Title: Protein phosphatase PTC7 homolog (Pptc7) in Mus musculus

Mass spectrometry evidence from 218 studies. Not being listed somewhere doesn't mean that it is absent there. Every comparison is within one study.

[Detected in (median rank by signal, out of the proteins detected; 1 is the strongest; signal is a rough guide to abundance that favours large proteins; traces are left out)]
- Purkinje cells [rank 850 of 2600 (1 study)]
- left ventricle [rank 1300 of 4800 (5 studies, 1100 to 2300)]
- nucleus accumbens [rank 1400 of 5400 (1 study)]
- cardiomyocytes [rank 1300 of 3900 (2 studies, 1000 to 1600)]
- astrocytes [rank 1800 of 6200 (1 study)]
- hepatoma cells [rank 2100 of 8600 (1 study)]
- right ventricle [rank 1600 of 4800 (4 studies, 1200 to 2300)]
- dentate gyrus [rank 1600 of 4700 (1 study)]
- tibialis anterior muscle [rank 1300 of 2500 (2 studies, 1200 to 1300)]
- heart [rank 1600 of 4000 (28 studies, middle half 1300 to 1900)]
- striatum [rank 2100 of 6100 (6 studies, 1700 to 4000)]
- heart left ventricle [rank 1900 of 4600 (4 studies, 980 to 3300)]
- soleus muscle [rank 2000 of 4900 (4 studies, 1800 to 2200)]
- gastrocnemius muscle [rank 1700 of 3800 (4 studies, 670 to 2000)]
- skeletal muscle [rank 1800 of 3800 (9 studies, middle half 1700 to 2100)]
- olfactory bulb [rank 1800 of 3600 (3 studies, 1600 to 2600)]
- cerebellum [rank 2400 of 6600 (5 studies, 1400 to 3700)]
- skeletal muscle fibers [rank 1300 of 1800 (1 study)]
- midbrain [rank 2100 of 5100 (1 study)]
- heart infarct border zone [rank 1700 of 2900 (1 study)]
- intestinal epithelial cells [rank 2700 of 7300 (1 study)]
- quadriceps muscle [rank 2200 of 4700 (2 studies)]
- colon epithelium (Mus musculus with Citrobacter rodentium) [rank 2600 of 6300 (1 study)]
- adipose tissue [rank 2900 of 6500 (1 study)]
- thalamus [rank 3400 of 8800 (1 study)]
- corpus callosum [rank 2600 of 5100 (2 studies, 2400 to 2800)]
- brown adipose tissue [rank 2900 of 6000 (4 studies, 2200 to 5400)]
- muscle-tendon junction [rank 2200 of 3400 (1 study)]
- naive CD4+ T cells [rank 2600 of 4500 (1 study)]
- C2C12 myotubes [rank 2800 of 5300 (2 studies, 2500 to 3100)]
- activated CD4+ T cells [rank 2600 of 4400 (1 study)]
- left atrium [rank 2900 of 5500 (1 study)]
- diaphragm [rank 3100 of 6100 (1 study)]
- prefrontal cortex [rank 3100 of 6300 (2 studies, 2600 to 3700)]
- hippocampus [rank 3000 of 5700 (20 studies, middle half 2500 to 3700)]
- T cells [rank 2900 of 5100 (2 studies, 2800 to 2900)]
- CD4+ T cells [rank 3400 of 7100 (3 studies, 3400 to 3500)]
- CD8+ T cells [rank 3400 of 7100 (3 studies, 3000 to 4000)]
- kidney medullary cells [rank 2600 of 4200 (1 study)]
- hypothalamus [rank 3300 of 6300 (5 studies, 2300 to 4000)]
- spleen [rank 3800 of 8300 (3 studies, 3500 to 4800)]
- right atrium [rank 3100 of 5500 (1 study)]
- brain [rank 3300 of 6000 (27 studies, middle half 2500 to 3700)]
- cortex [rank 3500 of 6700 (1 study)]
- cerebral cortex [rank 3500 of 6600 (9 studies, middle half 2600 to 3900)]
- Hepa 1-6 cells [rank 3700 of 7800 (1 study)]
- liver-recruited macrophages [rank 2900 of 4600 (1 study)]
- small intestine epithelium [rank 3000 of 4900 (1 study)]
- stomach [rank 3800 of 7700 (3 studies, 3500 to 5700)]
- sperm [rank 2800 of 4200 (1 study)]
- podocytes [rank 3800 of 7400 (1 study)]
- pancreatic islets [rank 3700 of 7200 (2 studies, 3700 to 3800)]
- embryonic fibroblasts [rank 4200 of 8200 (3 studies, 3900 to 5300)]
- sciatic nerve [rank 3800 of 6400 (3 studies, 2800 to 4400)]
- kidney [rank 4000 of 7000 (8 studies, middle half 3700 to 4400)]
- glomerulus [rank 4100 of 7400 (2 studies, 4000 to 4200)]
- kidney tubules [rank 3800 of 6100 (2 studies, 3300 to 4300)]
- large intestine [rank 4200 of 7300 (1 study)]
- B cells [rank 4100 of 6800 (2 studies, 3600 to 4500)]
- peritoneal macrophages [rank 4100 of 6800 (1 study)]
- γδT17 cells [rank 3900 of 6100 (1 study)]
- brain endothelial cells [rank 4000 of 6400 (2 studies, 3800 to 4200)]
- colon epithelial cells [rank 4300 of 7300 (2 studies, 3900 to 4700)]
- liver [rank 4100 of 6500 (8 studies, middle half 3400 to 4900)]
- microglia [rank 4100 of 6300 (3 studies, 4000 to 5300)]
- immortalized bone marrow-derived macrophages [rank 4200 of 6300 (1 study)]
- small cell lung cancer cells [rank 4000 of 5700 (1 study)]
- intestine [rank 4700 of 7800 (2 studies, 4700 to 4800)]
- N9 microglia [rank 4200 of 6300 (1 study)]
- splenic red pulp macrophages [rank 4300 of 6400 (1 study)]
- cytotoxic T cells [rank 4400 of 6600 (1 study)]
- pancreatic cancer cells [rank 4600 of 7100 (1 study)]
- gonadal white adipocytes [rank 4800 of 7600 (1 study)]
- gonadal adipose tissue [rank 4400 of 6400 (1 study)]
- ovary [rank 4900 of 7900 (1 study)]
- lung [rank 5100 of 8500 (2 studies, 5000 to 5300)]
- forebrain [rank 4900 of 7600 (1 study)]
- thoracic aorta [rank 5000 of 7900 (1 study)]
- testis [rank 5300 of 8600 (3 studies, 4700 to 5700)]
- NIH-3T3 cells [rank 4700 of 6800 (1 study)]
- glomeruli [rank 5700 of 9700 (1 study)]
- dorsal root ganglion [rank 5700 of 8800 (2 studies, 5200 to 6200)]
- IMG microglial cells [rank 5400 of 7800 (2 studies, 5000 to 5700)]
- BV-2 cells [rank 5500 of 8100 (1 study)]
- colon [rank 6500 of 9400 (2 studies, 6100 to 6800)]

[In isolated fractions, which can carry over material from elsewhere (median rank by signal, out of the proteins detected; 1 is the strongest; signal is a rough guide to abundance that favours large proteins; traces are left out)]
- heart, mitochondria [rank 450 of 2400 (2 studies, 410 to 500)]
- kidney, nuclear extract [rank 1600 of 7200 (1 study)]

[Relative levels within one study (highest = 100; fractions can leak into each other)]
- right ventricle 100, left ventricle 89, left atrium 41, right atrium 35
- heart 100, skeletal muscle 74, brain 63, stomach 34, down to bone marrow 15
- dorsal spinal cord 100, paw skin 44, sciatic nerve 44, dorsal root ganglion 33
- fractions of 4T1 cells: blebbisomes 100, motile vesicles 24, 2800 g pellet 19, large extracellular vesicles 7

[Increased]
- primary B cells from mouse lymph nodes, activated in culture; rapamycin vs no rapamycin, both with anti-IgM + anti-CD40 + IL-4: 2.1-fold (n=3)
- brain of C57BL/6J mice; 4 weeks vs 1 week of age: 3.5-fold (n=9)
- mouse embryonic fibroblasts and early iPSC colonies during reprogramming with Yamanaka factors; CYLD-deficient vs wild-type, day 3 of reprogramming: 2.9-fold (n=3)
- mouse embryonic fibroblasts and early iPSC colonies during reprogramming with Yamanaka factors; CYLD-deficient vs wild-type, day 4 of reprogramming: 1.9-fold (n=3)
- mouse EPP2 pancreatic cancer cells with doxycycline-induced Cas9; Ctu1 knockout vs control, both with 50 nM rapamycin: 1.6-fold (n=5)
- mouse EPP2 pancreatic cancer cells with doxycycline-induced Cas9; Elp3 knockout vs control, both with 50 nM rapamycin: 1.7-fold (n=5)
- Percoll-purified mitochondria from hearts of mice; Mterf4 knockout vs control: 1.5-fold (n=4)
- kidney of C57BL/6J mice; 4 weeks vs 1 week of age: 2.2-fold (n=10)
- liver of male C57BL/6J mice; cold (5 °C) vs thermoneutral (30 °C), 3 weeks: 2.6-fold (n=8)
- allograft tumors of mouse melanoma cells grown in C57BL/6 mice; Ndufs4 knockout vs non-targeting control: 2.1-fold (n=4)
- primary hepatocytes isolated from liver of adult male C57BL/6NTac mice and 2D-cultured vs liver of adult male C57BL/6NTac mice; 24 h 2D culture of primary hepatocytes vs whole liver: 1.6-fold (n=8)
- sorted male germ cells from mouse testis; round spermatids vs late diplotene spermatocytes: 1.6-fold (n=3)
- spleen of C57BL/6J mice; 4 weeks vs 1 week of age: 2.2-fold (n=10)
- triceps muscle of mice; exercise training vs sedentary: 3.9-fold (n=5)

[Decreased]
- splenic CD23+ B cells from mice, purified and stimulated in vitro; TLR9 ligand added vs none, in wild-type B cells stimulated with anti-IgM and anti-CD40: 1.9-fold (n=4)
- splenic CD23+ B cells from mice, purified and stimulated in vitro; TLR9 ligand added vs none, in Rock1 knockout B cells stimulated with anti-IgM and anti-CD40: 1.8-fold (n=4)
- B cells purified from lymph nodes of adult C57BL/6 mice; anti-CD40 + IL-4 (40 h) vs naive: 1.6-fold (n=3)
- B cells purified from lymph nodes of adult C57BL/6 mice; anti-IgM (40 h) vs naive: 1.8-fold (n=3)
- B cells purified from lymph nodes of adult C57BL/6 mice; anti-IgM + anti-CD40 (40 h) vs naive: 2-fold (n=3)
- B cells purified from lymph nodes of adult C57BL/6 mice; anti-IgM + anti-CD40 + IL-4 (40 h) vs naive: 1.9-fold (n=3)
- B cells purified from lymph nodes of adult C57BL/6 mice; anti-IgM + IL-4 (40 h) vs naive: 1.7-fold (n=3)
- single pre-implantation mouse embryos; mTOR inhibitor (5 days) vs normal E4.5: quantified only in E4.5 normal (n=4)
- CD8+ T cells from wild-type mice; CD3/CD28 stimulation for 48 h vs not stimulated, Foxk1 knockout: 4.2-fold (n=4)
- mouse embryonic fibroblasts and early iPSC colonies during reprogramming with Yamanaka factors; day 3 vs day 0 of reprogramming, wild-type: 3.4-fold (n=3)
- mouse embryonic fibroblasts and early iPSC colonies during reprogramming with Yamanaka factors; day 3 vs day 0 of reprogramming, CYLD-deficient: 1.9-fold (n=3)
- hearts of mice; Rbm20-R636Q homozygous (DCM) vs wild type, both given PBS: 1.4-fold (n=4)
- NP-40 soluble fraction of left ventricles of 14-17 week old mice; Rbm20 R636Q knock-in vs wild type: 1.3-fold (n=6)
- liver of adult male CD2F1 mice; C26 tumour-bearing cachexia vs PBS control, both vehicle-treated: 1.6-fold (n=4)
- mouse MIN6 pancreatic beta-cells; Tmed6 knockdown vs control: 1.7-fold (n=4)
- right ventricle of mice; Pkp2 conditional knockout vs control: 1.5-fold (n=5)
- sorted male germ cells from mouse testis; zygotene vs leptotene spermatocytes: 2.1-fold (n=3)

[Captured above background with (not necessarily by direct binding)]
- anti-FLAG pull-downs from crude mitochondria of colon of 13-week-old mice; Tfam-FLAG vs wild-type anti-FLAG pull-down, high-salt buffer: quantified only in FLAG high salt (n=4)
- streptavidin pull-downs of APEX2-biotinylated proteins from the striatum of adult mice with Anxa1-Cre-targeted dopamine axons; Anxa1-Cre APEX2 pull-down vs Cre-negative control, Lrrk2 G2019S vehicle: 85-fold (n=3)

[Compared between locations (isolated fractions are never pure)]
- Mus musculus; isolated brain endothelial cells vs full brain tissue: 1.8-fold lower (n=4)
- Mus musculus; dorsal spinal cord vs dorsal root ganglia: 2.8-fold higher (n=6)
- Mus musculus mitochondria; heart vs skeletal muscle mitochondria, fed: 5.6-fold lower (n=5)
- Mus musculus nuclear extract; kidney vs liver, ZT4: 4.5-fold higher (n=3)
- Mus musculus nuclear extract; kidney vs liver, ZT7: 3.4-fold higher (n=3)
- heart tissue of mice; left atrium vs left ventricle: 2.2-fold lower (n=3)
- Mus musculus; lung vs kidney: 3.8-fold lower (n=3)
- heart tissue of mice; right atrium vs right ventricle: 2.8-fold lower (n=3)